Title: Abhd12 – Lysophosphatidylserine lipase ABHD12 in Mus musculus (entries 1 to 195 of 390)

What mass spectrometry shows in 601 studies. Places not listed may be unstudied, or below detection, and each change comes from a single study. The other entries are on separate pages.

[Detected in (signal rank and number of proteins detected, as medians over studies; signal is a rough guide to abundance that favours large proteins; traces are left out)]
- liver-recruited macrophages [#70 of 4600 (1 study)]
- cultured microglia [#93 of 7000 (1 study)]
- microglia [#130 of 6000 (9 studies, middle half 110 to 200)]
- alveolar macrophages [#180 of 4000 (1 study)]
- J774A.1 cells [#260 of 5900 (1 study)]
- MII oocytes [#360 of 5200 (3 studies, 360 to 850)]
- late 1-cell embryo [#390 of 5200 (2 studies, 370 to 400)]
- forebrain excitatory neurons [#390 of 4700 (1 study)]
- preosteoclasts [#440 of 5600 (1 study)]
- gonadal white adipocytes [#530 of 7600 (1 study)]
- dorsal root ganglion [#590 of 7900 (3 studies, 570 to 610)]
- late 2-cell embryo [#490 of 5200 (2 studies, 460 to 510)]
- prostate [#400 of 3100 (2 studies, 370 to 440)]
- macrophages [#540 of 5500 (2 studies, 360 to 720)]
- splenic red pulp macrophages [#610 of 6400 (1 study)]
- RIL-175 cells [#340 of 1900 (1 study)]
- germinal vesicle oocytes [#490 of 3800 (2 studies, 330 to 650)]
- cortical GFP-negative cells [#520 of 3900 (2 studies, 430 to 620)]
- Hoxb8-derived macrophages [#630 of 5100 (2 studies, 410 to 840)]
- bone marrow-derived macrophages [#540 of 3600 (13 studies, middle half 460 to 830)]
- visceral adipose tissue [#870 of 8700 (1 study)]
- Purkinje cells [#500 of 2600 (1 study)]
- dorsal root ganglion macrophages [#440 of 1900 (1 study)]
- immortalized macrophages [#610 of 3400 (2 studies, 490 to 730)]
- intestinal villus [#350 of 1000 (1 study)]
- subcutaneous adipose tissue [#1000 of 8700 (1 study)]
- dentate gyrus [#800 of 4700 (1 study)]
- thalamus [#1100 of 8800 (1 study)]
- mini-oocytes [#920 of 6000 (1 study)]
- sperm [#770 of 4200 (3 studies, 290 to 1100)]
- spinal cord macrophages [#1100 of 8400 (1 study)]
- hippocampal neurons [#1100 of 7300 (2 studies, 570 to 1600)]
- oocytes [#570 of 2000 (7 studies, 290 to 3600)]
- lymph node fibroblastic reticular cells [#680 of 2800 (1 study)]
- astrocytes [#1100 of 6800 (2 studies, 640 to 1500)]
- bone marrow-derived dendritic cells (Mus musculus with Murine coronavirus) [#650 of 2600 (1 study)]
- bone marrow-derived macrophages (Mus musculus with Mycobacterium avium) [#600 of 2100 (1 study)]
- cultured hippocampal neurons [#870 of 4400 (1 study)]
- oocytes and preimplantation embryos [#680 of 2600 (1 study)]
- frontal cortex [#870 of 4200 (3 studies, 820 to 1300)]
- full-grown oocytes [#760 of 3200 (2 studies, 600 to 930)]
- cerebral microvessels [#670 of 2300 (1 study)]
- brain endothelial cells [#960 of 4300 (5 studies, 640 to 1700)]
- cortical thymic epithelial cells [#810 of 2900 (1 study)]
- corpus callosum [#1100 of 5100 (2 studies, 820 to 1300)]
- bone marrow inflammatory monocytes [#1200 of 6700 (1 study)]
- peritoneal macrophages [#1300 of 6800 (1 study)]
- KP-1 cells [#920 of 3600 (1 study)]
- BMA3.1A7 cells [#1200 of 5500 (1 study)]
- GT1-7 cells [#960 of 3700 (1 study)]
- hippocampal CA pyramidal cell layer [#970 of 3800 (1 study)]
- hippocampal slice culture [#670 of 1800 (1 study)]
- immortalized bone marrow-derived macrophages [#1000 of 4300 (4 studies, 670 to 2100)]
- cortico-hippocampal neurons [#1000 of 3800 (1 study)]
- metaphase II oocytes [#660 of 1600 (1 study)]
- sciatic nerve [#1300 of 6400 (5 studies, 500 to 1700)]
- inhibitory forebrain neurons [#1000 of 3800 (1 study)]
- hypothalamus [#1300 of 6200 (6 studies, 440 to 2000)]
- small cell lung cancer cells [#1300 of 5700 (1 study)]
- brain [#1200 of 4700 (44 studies, middle half 890 to 1700)]
- forebrain [#1200 of 4700 (2 studies, 1100 to 1300)]
- gastric epithelial cells [#1200 of 4400 (1 study)]
- KPK cells [#1100 of 3700 (1 study)]
- brainstem [#1300 of 5000 (2 studies, 1200 to 1300)]
- adipose tissue [#1400 of 6500 (1 study)]
- hippocampus [#1200 of 4200 (44 studies, middle half 940 to 1400)]
- 4-cell embryo [#830 of 2000 (3 studies, 560 to 1000)]
- N9 microglia [#1500 of 6300 (1 study)]
- epididymal white adipose tissue [#1400 of 5500 (4 studies, 140 to 2200)]
- 2-cell embryo [#800 of 1800 (2 studies, 700 to 900)]
- BV-2 cells [#1500 of 6000 (5 studies, 900 to 3400)]
- cortical astrocytes [#1600 of 6500 (1 study)]
- hippocampal graft (Homo sapiens with Mus musculus) [#1700 of 7600 (1 study)]
- spinal cord [#1100 of 3300 (5 studies, 780 to 2400)]
- midbrain [#1400 of 5100 (1 study)]
- bone marrow-derived dendritic cells [#1100 of 2900 (2 studies, 590 to 1500)]
- 1-cell embryo [#890 of 2000 (2 studies, 700 to 1100)]
- Y1 cells [#1200 of 3400 (1 study)]
- dentate gyrus granule cell layer [#1200 of 3700 (1 study)]
- neural retina [#1600 of 6200 (2 studies, 1500 to 1600)]
- bone marrow [#1600 of 6200 (3 studies, 1500 to 2600)]
- cancer-associated fibroblasts [#1500 of 5500 (1 study)]
- cortical cultures (Mus musculus with Human alphaherpesvirus 1) [#1300 of 4100 (1 study)]
- cortex [#1200 of 3400 (4 studies, 940 to 1600)]
- osteoclasts [#1200 of 3400 (1 study)]
- striatum [#1500 of 5400 (8 studies, middle half 1200 to 1900)]
- primary neurons [#2000 of 9200 (1 study)]
- gonadal adipose tissue [#1700 of 6400 (1 study)]
- nucleus accumbens [#1300 of 3600 (2 studies, 1200 to 1400)]
- ventral tegmental area [#1200 of 3200 (1 study)]
- colon (Mus musculus with Citrobacter rodentium) [#1500 of 4700 (1 study)]
- cortical neurons [#1600 of 5500 (7 studies, 1100 to 3100)]
- thoracic aorta [#1900 of 7900 (1 study)]
- cardiac endothelial cells [#1000 of 2100 (1 study)]
- B16 cells [#1600 of 5600 (1 study)]
- olfactory bulb [#1300 of 3600 (3 studies, 1300 to 1400)]
- calvarial osteoblasts [#1500 of 4800 (1 study)]
- cerebellum [#1300 of 3600 (11 studies, middle half 1300 to 1500)]
- cerebral cortex [#1500 of 4500 (15 studies, middle half 1000 to 1900)]
- glomeruli [#2200 of 9700 (1 study)]
- pulmonary artery smooth muscle cells [#1000 of 2200 (1 study)]
- cortical cultures [#1500 of 4200 (1 study)]
- retina [#1500 of 4500 (12 studies, middle half 1400 to 1600)]
- subcutaneous white adipose tissue [#1800 of 6100 (3 studies, 1300 to 2500)]
- Neuro-2a cells [#1900 of 7200 (2 studies, 1600 to 2200)]
- IMG microglial cells [#2000 of 7700 (2 studies, 1800 to 2200)]
- pericytes [#1600 of 5000 (1 study)]
- medial prefrontal cortex [#1100 of 2400 (1 study)]
- mixed forebrain culture [#1300 of 3300 (1 study)]
- thymus [#2100 of 7900 (2 studies, 2000 to 2200)]
- hepatocytes [#2000 of 7100 (2 studies, 1900 to 2100)]
- lung tumor [#1700 of 5000 (2 studies, 1400 to 2000)]
- ileum [#1900 of 6100 (1 study)]
- podocytes [#1800 of 5500 (2 studies, 1500 to 2000)]
- spinal cord stem cell cultures [#1700 of 4900 (1 study)]
- skin [#1800 of 5400 (2 studies, 1100 to 2500)]
- spleen [#2000 of 6300 (12 studies, middle half 1700 to 2200)]
- prefrontal cortex [#1900 of 5600 (4 studies, 900 to 2300)]
- NCU10K cells [#1500 of 3600 (1 study)]
- RAW264.7 cells [#1700 of 4900 (3 studies, 1200 to 2400)]
- C2C12 cells [#2000 of 6100 (2 studies, 1500 to 2400)]
- lung fibroblasts [#2100 of 7100 (1 study)]
- C2C12 myotubes [#1900 of 5300 (2 studies, 1300 to 2400)]
- quadriceps muscle [#1700 of 4200 (2 studies, 980 to 2400)]
- bone marrow monocytes [#1700 of 4100 (1 study)]
- superior mesenteric artery [#1300 of 2400 (1 study)]
- paw skin [#2200 of 6900 (2 studies, 2100 to 2300)]
- pancreatic cancer cells [#2200 of 7100 (1 study)]
- small intestine epithelium [#1800 of 4200 (2 studies, 1600 to 1900)]
- MIN6 cells [#2000 of 5600 (2 studies, 2000 to 2100)]
- pancreatic islets [#2300 of 7200 (4 studies, 1700 to 2800)]
- MutuDC cells [#2200 of 6400 (1 study)]
- embryonic fibroblasts [#2200 of 6400 (20 studies, middle half 1800 to 2600)]
- blastocyst [#1800 of 4400 (3 studies, 1600 to 3000)]
- muscle-tendon junction [#1600 of 3400 (1 study)]
- heart left ventricle [#1900 of 4600 (4 studies, 1300 to 2800)]
- stomach [#2400 of 7700 (3 studies, 2100 to 3000)]
- Th2 cells [#2400 of 7200 (2 studies, 2100 to 2600)]
- motor cortex [#1300 of 2100 (1 study)]
- circle of Willis [#1800 of 4000 (1 study)]
- aortic arch [#1200 of 1700 (1 study)]
- lung [#2200 of 6000 (16 studies, middle half 1300 to 2700)]
- cortical neurons (Mus musculus with West Nile virus) [#2000 of 4800 (1 study)]
- primary myoblasts [#2100 of 5000 (2 studies, 2000 to 2200)]
- AML12 cells [#1900 of 4100 (3 studies, 1800 to 2100)]
- cardiomyocytes [#2300 of 5800 (2 studies, 1200 to 3300)]
- embryonic cerebral cortex [#2300 of 6200 (2 studies, 2000 to 2700)]
- tenocytes [#2400 of 6200 (1 study)]
- blood myeloid cells [#2300 of 6000 (1 study)]
- calvaria [#2000 of 4600 (1 study)]
- fibroblasts [#2400 of 6400 (2 studies, 1900 to 2900)]
- ovary [#2500 of 6900 (2 studies, 1900 to 3200)]
- lung tumor-derived cells [#1400 of 2000 (1 study)]
- peritoneal exudate cells [#2100 of 4700 (1 study)]
- spleen B cells [#2400 of 5900 (2 studies, 2200 to 2500)]
- pancreatic epithelial cells [#2300 of 5400 (1 study)]
- NSC-34 cells [#2500 of 6300 (1 study)]
- round spermatids [#2500 of 6100 (2 studies, 2000 to 2900)]
- brown adipose tissue [#2200 of 5000 (8 studies, middle half 1900 to 2400)]
- testis [#2400 of 5500 (8 studies, middle half 1700 to 2500)]
- small intestine [#2500 of 6000 (2 studies, 2400 to 2600)]
- activated B cells [#2800 of 7800 (2 studies, 1700 to 4000)]
- Ba/F3 cells [#2300 of 4900 (1 study)]
- LLC cells [#2400 of 5500 (1 study)]
- jejunum [#2400 of 5400 (3 studies, 2300 to 2400)]
- forearm bone [#2600 of 6400 (1 study)]
- skin fibroblasts [#2400 of 5400 (1 study)]
- aorta [#2300 of 4600 (2 studies, 1900 to 2600)]
- 3T3-L1 adipocytes [#1800 of 3000 (1 study)]
- intestine [#2900 of 7600 (3 studies, 1800 to 5000)]
- neural stem cells [#2700 of 6500 (2 studies, 1700 to 3700)]
- lung neutrophils [#2100 of 3800 (1 study)]
- spermatogonia [#2900 of 7300 (1 study)]
- tendon [#1800 of 3000 (2 studies, 1300 to 2400)]
- diaphragm [#2700 of 6100 (1 study)]
- intestinal epithelial cells [#2900 of 7300 (1 study)]
- tibialis anterior muscle [#1800 of 2800 (1 study)]
- pancreatic cancer organoids [#2500 of 5100 (1 study)]
- NIH-3T3 cells [#2600 of 5800 (4 studies, 2300 to 4700)]
- femur [#2700 of 6200 (1 study)]
- heart [#2400 of 4800 (16 studies, middle half 2100 to 2800)]
- naive CD4+ T cells [#2200 of 4200 (2 studies, 1700 to 2800)]
- MH22a cells [#2800 of 6300 (1 study)]
- soleus muscle [#2400 of 4900 (4 studies, 2300 to 2900)]
- peritoneal mast cells [#2400 of 4700 (1 study)]
- colon [#2700 of 6100 (6 studies, 2100 to 4800)]
- B16-F10 cells [#3000 of 7400 (1 study)]
- hematopoietic progenitor cells [#2900 of 6600 (1 study)]
- neuroblastoma tumor [#3200 of 8200 (2 studies, 2300 to 4100)]
- CD4+ T cells [#3000 of 7100 (5 studies, 2000 to 4100)]
- natural killer cells [#2400 of 4600 (2 studies, 2000 to 2800)]
- pelvis [#2800 of 6100 (1 study)]
- proximal colon [#2800 of 5900 (1 study)]
- liver [#2700 of 5700 (53 studies, middle half 2300 to 3100)]
- liver endothelial cells [#2300 of 4100 (1 study)]